== OPG066, DNA-directed RNA polymerase 30 kDa polypeptide, Vaccinia virus ==

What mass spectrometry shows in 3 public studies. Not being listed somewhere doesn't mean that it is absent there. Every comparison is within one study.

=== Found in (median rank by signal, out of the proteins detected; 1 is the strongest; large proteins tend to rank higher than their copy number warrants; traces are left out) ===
- THP-1 macrophages (Homo sapiens with Vaccinia virus)  no. 600 of 7200 (1 study)
- HFFF-TERT fibroblasts (Homo sapiens with Vaccinia virus)  no. 1000 of 6500 (2 studies, 900 to 1200)

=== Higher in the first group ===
- vaccinia virus 4 h vs 18 h mock [human HFFF-TERT fibroblasts]: 5.6× (n=3)
- vaccinia virus 6 h vs 18 h mock [human HFFF-TERT fibroblasts]: 9.8× (n=3)
- vaccinia virus 8 h vs 18 h mock [human HFFF-TERT fibroblasts]: 12× (n=3)
- vaccinia virus 12 h vs 18 h mock [human HFFF-TERT fibroblasts]: 16× (n=3); this study has 2 more such comparisons
- MVA infection (2 h) vs mock-infected [human HFFF-TERT telomerase-immortalised foreskin fibroblasts]: 8.5× (n=2)
- MVA infection (4 h) vs mock-infected [human HFFF-TERT telomerase-immortalised foreskin fibroblasts]: 10× (n=2)
- MVA infection (8 h) vs mock-infected [human HFFF-TERT telomerase-immortalised foreskin fibroblasts]: 13× (n=2)
- MVA infection (12 h) vs mock-infected [human HFFF-TERT telomerase-immortalised foreskin fibroblasts]: 15× (n=2); this study has 2 more such comparisons
- vvDD-IL15 vaccinia virus infection vs mock [human PANC-1 pancreatic carcinoma cells]: 8.3× (n=4)
- vvDD-IL2 vaccinia virus infection vs mock [human PANC-1 pancreatic carcinoma cells]: 7.4× (n=4)
- MVA infection (4 h) vs mock-infected (4 h) [PMA-differentiated human THP-1 macrophages]: 160× (n=2)
- MVA infection (12 h) vs mock-infected (12 h) [PMA-differentiated human THP-1 macrophages]: 280× (n=2)
- MVA infection with cytosine arabinoside (12 h) vs mock-infected (12 h) [PMA-differentiated human THP-1 macrophages]: 270× (n=2)
- heat-inactivated MVA (12 h) vs mock-infected (12 h) [PMA-differentiated human THP-1 macrophages]: 7.7× (n=2)

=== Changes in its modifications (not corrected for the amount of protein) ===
- S211 phosphorylation (P21603): vvDD-IL2 vaccinia virus infection vs mock [human PANC-1 pancreatic carcinoma cells]: 8.8× higher (n=4)
- S228 phosphorylation (P21603): vvDD-IL2 vaccinia virus infection vs mock [human PANC-1 pancreatic carcinoma cells]: 1.5× higher (n=4)
- S232 phosphorylation (P21603): vvDD-IL2 vaccinia virus infection vs mock [human PANC-1 pancreatic carcinoma cells]: 1.5× higher (n=4)
- S237 phosphorylation (P21603): vvDD-IL2 vaccinia virus infection vs mock [human PANC-1 pancreatic carcinoma cells]: 1.5× higher (n=4)
- T247 phosphorylation (P21603): vvDD-IL2 vaccinia virus infection vs mock [human PANC-1 pancreatic carcinoma cells]: 5× higher (n=4)